## EloB (Elongin B), Drosophila melanogaster

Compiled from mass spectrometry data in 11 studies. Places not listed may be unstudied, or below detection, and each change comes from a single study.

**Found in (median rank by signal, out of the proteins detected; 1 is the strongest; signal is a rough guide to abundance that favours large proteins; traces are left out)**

prepupa; no. 700 of 6900 (1 study)
testis; no. 890 of 5700 (1 study)
larva; no. 890 of 5100 (2 studies, 840 to 940)
S2 cells (Drosophila melanogaster with Cricket paralysis virus); no. 530 of 1400 (1 study)
S2 cells; no. 570 of 1400 (1 study)
S2R+ cells; no. 1100 of 4200 (1 study)
whole body; no. 1600 of 4300 (2 studies, 820 to 2300)
head; no. 2100 of 5300 (3 studies, 1200 to 2400)
flight muscle; no. 1400 of 2200 (1 study)

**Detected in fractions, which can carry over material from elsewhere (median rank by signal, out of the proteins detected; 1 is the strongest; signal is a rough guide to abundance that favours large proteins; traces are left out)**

embryo, nucleus; no. 620 of 3600 (1 study)